# Polar metabolites of the hypothalamus in 92-week-old C57BL/6N mice (HILIC, negative ion mode)

This sample is the hypothalamus of aged wild-type C57BL/6N mice of both sexes. The animals were perfused with phosphate-buffered saline before the brain was removed and divided into regions. Metabolites were extracted with methanol and MTBE, and the polar phase was analysed by HILIC mass spectrometry in negative ion mode.

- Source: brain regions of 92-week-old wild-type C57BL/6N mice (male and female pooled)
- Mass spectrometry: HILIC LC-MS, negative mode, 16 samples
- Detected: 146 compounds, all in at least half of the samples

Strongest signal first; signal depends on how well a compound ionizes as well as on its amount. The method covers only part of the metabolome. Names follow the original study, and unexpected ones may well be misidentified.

rank	molecule	found in
1	Glutamic acid	16/16
2	Hypoxanthine	16/16
3	Inosine	16/16
4	Aspartic acid	16/16
5	myo-Inositol	16/16
6	Uridine	16/16
7	Pyroglutamic acid	16/16
8	Inositol	16/16
9	Arginine	16/16
10	Adenine	16/16
11	N-Acetylaspartic acid	16/16
12	Uracil	16/16
13	Hexose phosphate	16/16
14	Anserine	16/16
15	Guanosine	16/16
16	gamma-Glutamylglutamic acid	16/16
17	3'-AMP	16/16
18	Pyruvic acid	16/16
19	Cystine	16/16
20	2-Hydroxyglutaric acid	16/16
21	Pimelic acid	16/16
22	Azelaic acid	16/16
23	Alanyl-Glutamic acid	16/16
24	FA 22:6	16/16
25	Glycerol 3-phosphate	16/16
26	gamma-Glutamylglutamine	16/16
27	Histidine	16/16
28	N-Acetylneuraminic acid	16/16
29	3-Methyladipic acid	16/16
30	UDP-N-acetylglucosamine	16/16
31	Glyceraldehyde	16/16
32	Adipic acid	16/16
33	Phenylalanine	16/16
34	Sebacic acid	16/16
35	2-Hydroxyisobutyric acid	16/16
36	Allantoin	16/16
37	Ala-Thr	16/16
38	Suberic acid	16/16
39	Cystathionine	16/16
40	Dehydroascorbic acid	16/16
41	Ser-Gly	16/16
42	4-Ketopimelic acid	16/16
43	Sorbitol	16/16
44	Norleucine	16/16
45	Creatinine	16/16
46	Undecanedioic acid	16/16
47	Methionine sulfoxide	16/16
48	Guanine	16/16
49	Hexadecanedioic acid	16/16
50	UMP	16/16
51	UDP-glucose	16/16
52	Benzoic acid	16/16
53	4-Hydroxyphenyllactic acid	16/16
54	Ala-Asp	16/16
55	Thr-Ala	16/16
56	Tetradecanedioic acid	16/16
57	Arabitol	16/16
58	Gly-Asp	16/16
59	Ser-Thr	16/16
60	3-Hydroxyvaleric acid	16/16
61	Trehalose	16/16
62	N-Acetylglucosamine 6-phosphate	16/16
63	Orotic acid	16/16
64	Asp-Asp	16/16
65	Citramalic acid	16/16
66	Mannose	16/16
67	2-Hydroxystearic acid	16/16
68	Sorbose	16/16
69	6-Hydroxycaproic acid	16/16
70	Maleic acid	16/16
71	Fucose 1-phosphate	16/16
72	Val-Ser	16/16
73	Ala-Ala	16/16
74	Tryptophan	16/16
75	4-Hydroxybenzoic acid	16/16
76	Dodecanedioic acid	16/16
77	Octadecanedioic acid	16/16
78	Glu-Thr	16/16
79	Ser-Val	16/16
80	Saccharopine	16/16
81	Propionic acid	16/16
82	Thr-Asp	16/16
83	Valyl-Threonine	16/16
84	2'-Deoxyuridine	16/16
85	Pro-Ser	16/16
86	10-Hydroxydecanoic acid	16/16
87	Cholesterol sulfate	16/16
88	Hydroxypalmitic acid	16/16
89	Pseudouridine	16/16
90	3-Hydroxydodecanoic acid	16/16
91	N-Acetylglucosaminylasparagine	16/16
92	Benzyl acetate	16/16
93	2-Isopropylmalic acid	16/16
94	3-Hydroxybenzyl alcohol	16/16
95	N6-Acetyllysine	16/16
96	Traumatic acid	16/16
97	S-Sulfocysteine	16/16
98	Arabinonic acid	16/16
99	Hypotaurine	16/16
100	Phosphotyrosine	16/16
101	N-Acetylgalactosaminitol	16/16
102	Cysteic acid	16/16
103	Glycyl-Valine	16/16
104	Psicose	16/16
105	12,13-EpOME	16/16
106	Ascorbic acid	16/16
107	Thymidine	16/16
108	Glyceric acid	16/16
109	Dinorprostaglandin E1	16/16
110	Prostaglandin F2beta	16/16
111	3-Hydroxyphenylacetic acid	16/16
112	Salicyl alcohol	16/16
113	N-Acetylcarnosine	16/16
114	Val-Glu	16/16
115	Ile-Leu	16/16
116	Purine	16/16
117	Glucuronic acid	16/16
118	Homogentisic acid	16/16
119	Ethylmalonic acid	16/16
120	Oleic acid	16/16
121	Homovanillic acid	16/16
122	N-Acetylcysteine	16/16
123	N-Acetylhistidine	16/16
124	Leu-Gln	16/16
125	4-Hydroxy-6-methyl-2-pyrone	16/16
126	Palmitic acid	16/16
127	Lactitol	16/16
128	5-HETE	16/16
129	Valyl-Asparagine	16/16
130	Mucic acid	16/16
131	Cellobiose	16/16
132	9-HpODE	16/16
133	Ferulic acid	16/16
134	NAD+	16/16
135	ADP-ribose	15/16
136	Carnosine	16/16
137	Methylcatechol	16/16
138	Indoxyl sulfate	16/16
139	Cytidine	16/16
140	13,14-Dihydro-15-keto-PGE2	15/16
141	gamma-Glutamyltyrosine	14/16
142	N-Isobutyrylglycine	16/16
143	N-Acetylglutamic acid	16/16
144	5-Hydroxyisophthalic acid	16/16
145	2-Phosphoglyceric acid	16/16
146	Hexanoylglycine	16/16

The largest share of the signal comes from glutamate, with hypoxanthine, inosine, aspartate and myo-inositol next. myo-Inositol is an osmolyte concentrated in astrocytes. The purine catabolites hypoxanthine and inosine rise rapidly as ATP breaks down after death, so their prominence partly reflects sample handling.